== Arabidopsis thaliana Phosphoglycerate kinase 1, chloroplastic (PGK1) ==

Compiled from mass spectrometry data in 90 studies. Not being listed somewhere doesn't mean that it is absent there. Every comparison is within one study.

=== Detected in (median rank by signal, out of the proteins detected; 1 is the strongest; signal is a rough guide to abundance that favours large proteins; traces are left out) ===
- seedling (Arabidopsis thaliana with Actinacidiphila cocklensis); #8 of 2400 (1 study)
- seedling (Arabidopsis thaliana with Actinacidiphila bryophytorum); #8 of 2400 (1 study)
- whole plant; #15 of 4600 (5 studies, 2 to 27)
- seedling; #19 of 3800 (20 studies, middle half 11 to 36)
- shoot; #20 of 4100 (6 studies, 6 to 60)
- leaf; #17 of 2100 (17 studies, middle half 8 to 21)
- rosette; #24 of 2500 (5 studies, 9 to 44)
- leaf epidermis (Arabidopsis thaliana with Fusarium graminearum); #33 of 3600 (1 study)
- leaf epidermis; #36 of 3700 (1 study)
- cell suspension culture; #130 of 4800 (1 study)
- dry seed; #100 of 2800 (1 study)
- cultured cells; #130 of 3500 (3 studies, 76 to 1500)
- seed; #170 of 1400 (3 studies, 120 to 220)
- mature pollen; #500 of 3700 (1 study)
- root; #720 of 4800 (7 studies, 110 to 2200)
- leaf trichomes; #570 of 940 (1 study)
- embryo; #890 of 1900 (1 study)

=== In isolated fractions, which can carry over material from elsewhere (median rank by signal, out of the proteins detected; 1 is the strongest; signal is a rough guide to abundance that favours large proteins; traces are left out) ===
- leaf, ammonium sulfate fraction; #6 of 1300 (1 study)
- leaf nuclei, nuclear extract; #12 of 1600 (1 study)
- leaf, chloroplasts; #16 of 1400 (1 study)
- cotyledon, soluble fraction; #21 of 1800 (1 study)
- leaf, apoplastic fluid; #19 of 1300 (1 study)
- leaf, plasmodesmata; #8 of 150 (1 study)
- leaf, membranes; #35 of 2000 (2 studies, 29 to 41)
- chloroplasts; #54 of 2000 (2 studies, 40 to 68)
- leaf, Golgi apparatus; #34 of 730 (1 study)
- leaf, endogenous peptides; #17 of 180 (1 study)
- hypocotyl, membranes; #61 of 910 (1 study)
- hypocotyl, cytosol; #110 of 2900 (1 study)
- leaf, cell wall; #110 of 2300 (1 study)
- cell suspension culture, soluble fraction; #200 of 6000 (1 study)
- seed, monosomes; #280 of 6300 (1 study)
- seed, polysomes; #370 of 5300 (1 study)
- leaf apoplast, apoplastic fluid (Arabidopsis thaliana with Albugo laibachii); #260 of 2000 (1 study)
- leaf apoplast, apoplastic fluid; #240 of 1400 (2 studies, 210 to 270)
- rosette, apoplast; #180 of 820 (1 study)
- seedling, heat-stable proteome; #170 of 650 (1 study)
- inflorescence, nuclei-enriched extract; #380 of 3200 (1 study)
- shoot, thylakoids; #350 of 2600 (1 study)
- leaf, thylakoid membranes; #300 of 1100 (3 studies, 140 to 500)
- leaf apoplast, apoplastic fluid (Arabidopsis thaliana with Albugo candida); #460 of 2000 (1 study)

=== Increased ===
- 72 h vs 48 h after imbibition — seeds of Arabidopsis thaliana Col-0 — 2.7× (n=3)
- Cvi-0 vs Col-0, imbibed seeds, polysomal fraction — seeds of Arabidopsis thaliana accession Cvi-0 vs seeds of Arabidopsis thaliana accession Col-0 — 2.2× (n=3)
- 12 h white light vs 0 h (etiolated) — whole seedlings of Arabidopsis thaliana Col-0 grown 3 days in the dark — 1.5× (n=3)
- 24 h white light vs 0 h (etiolated) — whole seedlings of Arabidopsis thaliana Col-0 grown 3 days in the dark — 4.2× (n=3)
- 48 h white light vs 0 h (etiolated) — whole seedlings of Arabidopsis thaliana Col-0 grown 3 days in the dark — 7.3× (n=3)
- 72 h white light vs 0 h (etiolated) — whole seedlings of Arabidopsis thaliana Col-0 grown 3 days in the dark — 12× (n=3)
- 96 h white light vs 0 h (etiolated) — whole seedlings of Arabidopsis thaliana Col-0 grown 3 days in the dark — 13× (n=3)
- light-grown vs dark-grown — Arabidopsis thaliana cell suspension cultures — 2.1× (n=4)

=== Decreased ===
- phosphate vs phosphate-starved — Arabidopsis thaliana suspension cell cultures — 1.5× (n=4)
- 26 h vs 6 h after imbibition — seeds of Arabidopsis thaliana Col-0 — 1.5× (n=3)
- gun1-101 clpc1 double mutant (20 days) vs wild type (11 days) — seedlings of Arabidopsis thaliana Col-0 — 2× (n=3)
- bpg2 mutant with heterozygous uS10c deletion vs wild type — 3-day-old Arabidopsis thaliana seedlings — 1.9× (n=3)
- 150 mM NaCl for 2 days vs untreated, in Col-0 — seedlings of Arabidopsis thaliana Col-0 — 1.8× (n=3)
- lincomycin vs untreated, in Col-0 — 6-day-old Arabidopsis thaliana Col-0 seedlings — 8.6× (n=3)
- lincomycin vs untreated, in gun1-102 mutant — 6-day-old Arabidopsis thaliana gun1-102 mutant seedlings — 5.1× (n=3)
- var1-1 mutant vs wild type, under cold stress at 12 °C — whole Arabidopsis thaliana plants — 2.3× (n=3)
- nitrogen starvation vs control with nitrogen — Arabidopsis thaliana Col-0 plants — 1.6× (n=4)
- nitrogen starvation vs control with nitrogen, in atg5 knockout — Arabidopsis thaliana plants — 2.8× (n=4)
- nitrogen starvation vs control with nitrogen, in atg7 knockout — Arabidopsis thaliana plants — 2.6× (n=4)
- nitrogen starvation vs control with nitrogen, in atg8 nine-gene mutant — Arabidopsis thaliana plants — 2.2× (n=4)

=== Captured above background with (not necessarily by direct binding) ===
- NRPD1-3xFLAG pull-down vs nrpd1-3 mutant without tag — anti-FLAG pull-downs from flowers of Arabidopsis thaliana — 4.2× (n=3)
- SAG101-YFP pull-down vs YFP alone — GFP-trap pull-downs from rosette leaves of Arabidopsis thaliana 6 h after Pf0-1 avrRps4 infiltration — 2.6× (n=4)
- 5PCP-InsP5 bead pull-down vs control beads — shoots of 3-week-old Arabidopsis thaliana seedlings — 2.4× (n=2)

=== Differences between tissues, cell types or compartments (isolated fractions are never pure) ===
- purified trichomes vs trichome-depleted leaf — Arabidopsis thaliana — 6.9× lower (n=4)